# CEP19 Centrosomal protein of 19 kDa, Homo sapiens

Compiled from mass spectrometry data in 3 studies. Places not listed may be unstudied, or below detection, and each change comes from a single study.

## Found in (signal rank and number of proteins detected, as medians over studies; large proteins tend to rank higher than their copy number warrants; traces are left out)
- iPSC-derived dopaminergic neurons  no. 3200 of 8800 (1 study)

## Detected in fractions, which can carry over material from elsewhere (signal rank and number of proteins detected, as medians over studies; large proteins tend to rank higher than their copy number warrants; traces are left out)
- KE-37 cells, centrosomes  no. 740 of 3000 (1 study)

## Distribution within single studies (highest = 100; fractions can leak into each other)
- 380 cells 100, MHH-CALL-3 cells 89, COG-LL-317 cells 82, Kasumi-10 cells 71, down to Jurkat cells 21